PE O-36:1

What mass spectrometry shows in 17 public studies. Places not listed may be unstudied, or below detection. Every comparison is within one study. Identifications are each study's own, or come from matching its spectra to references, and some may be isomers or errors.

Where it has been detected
  liver (Mus musculus) | 3 studies
  cerebral cortex (Mus musculus) | 2 studies
  BT-549 cells (Homo sapiens) | 1 study
  brain organoids (Homo sapiens) | 1 study
  MIA PaCa-2 cells (Homo sapiens) | 1 study
  frontal cortex (Homo sapiens) | 1 study
  ear skin (Mus musculus) | 1 study
  epididymal adipose tissue (Mus musculus) | 1 study
  skeletal muscle (Mus musculus) | 1 study
  RAW264.7 cells (Mus musculus) | 1 study
  cerebellum (Mus musculus) | 1 study
  hippocampus (Mus musculus) | 1 study
  hypothalamus (Mus musculus) | 1 study
  medulla (Mus musculus) | 1 study
  midbrain (Mus musculus) | 1 study
  olfactory bulb (Mus musculus) | 1 study
  pons (Mus musculus) | 1 study
  thalamus (Mus musculus) | 1 study
  basal ganglia (Mus musculus) | 1 study
  brain (Mus musculus) | 1 study
  spinal cord (Mus musculus) | 1 study
  blood serum (Mus musculus) | 1 study
  blood plasma (Mus musculus) | 1 study
  CD8+ T cells (Mus musculus) | 1 study
  mPDAC1 cells (Mus musculus) | 1 study
  pancreatic cancer cells (Mus musculus) | 1 study

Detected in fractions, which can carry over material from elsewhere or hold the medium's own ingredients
  frontal cortex, extracellular vesicles (Homo sapiens) | 1 study
  RAW264.7 cells, dense microsomes (Mus musculus) | 1 study
  RAW264.7 cells, mitochondria (Mus musculus) | 1 study
  RAW264.7 cells, nucleus (Mus musculus) | 1 study
  RAW264.7 cells, plasma membrane (Mus musculus) | 1 study

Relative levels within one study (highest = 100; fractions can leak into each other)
  Mus musculus: medulla 100, pons 80, thalamus 58, cerebellum 50, down to olfactory bulb 15

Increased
  activated OT-I CD8+ T cells from mice expanded in culture | phosphoethanolamine (1 day) vs control medium | 6.8x (n=5)
  activated OT-I CD8+ T cells from mice expanded in culture | phosphoethanolamine (3 days) vs control medium | 5.7x (n=5)
  activated OT-I CD8+ T cells from mice expanded in culture | phosphoethanolamine (5 days) vs control medium | 9.8x (n=5)
  KrasG12D; Trp53-null mouse pancreatic ductal adenocarcinoma cells (mPDAC1) cultured in RPMI-1640 | lipid-depleted vs lipid-replete serum, in RPMI | 5.7x (n=3)
  thioglycollate-elicited peritoneal macrophages of male mice | high cholesterol/high fat diet vs normal diet, both wild type | 1.8x (n=9)
  thioglycollate-elicited peritoneal macrophages of male mice | high cholesterol/high fat diet vs normal diet, both Ldlr knockout | 1.9x (n=9)

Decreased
  brain of Plp1-iCKO-Myrf mice | Cre-positive (Myrf loss) vs Cre-negative, 6 weeks after tamoxifen | 1.5x (n=3)
  brain of Plp1-iCKO-Myrf mice | Cre-positive (Myrf loss) vs Cre-negative, 12 weeks after tamoxifen | 2.3x (n=5)
  brain of Plp1-iCKO-Myrf mice | Cre-positive (Myrf loss) vs Cre-negative, 18 weeks after tamoxifen | 2.2x (n=6)
  brain of Plp1-iCKO-Myrf mice | Cre-positive (Myrf loss) vs Cre-negative, 24 weeks after tamoxifen | 1.7x (n=4)
  human BT-549 breast cancer cells | ACSL1 siRNA vs non-targeting siRNA, both with vehicle | 7.4x (n=3)
  cerebral cortex of male C57BL/6J mice | aged (112 weeks) vs young (8 weeks) | 3.2x (n=5)
  spinal cord of Plp1-iCKO-Myrf mice | Cre-positive (Myrf loss) vs Cre-negative, 12 weeks after tamoxifen | 3.8x (n=5)
  spinal cord of Plp1-iCKO-Myrf mice | Cre-positive (Myrf loss) vs Cre-negative, 18 weeks after tamoxifen | 4.3x (n=8)
  spinal cord of Plp1-iCKO-Myrf mice | Cre-positive (Myrf loss) vs Cre-negative, 24 weeks after tamoxifen | 4x (n=3)

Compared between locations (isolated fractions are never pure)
  brain regions of 92-week-old wild-type C57BL/6N mice | cerebellum vs cerebral cortex | 1.7x higher (n=16)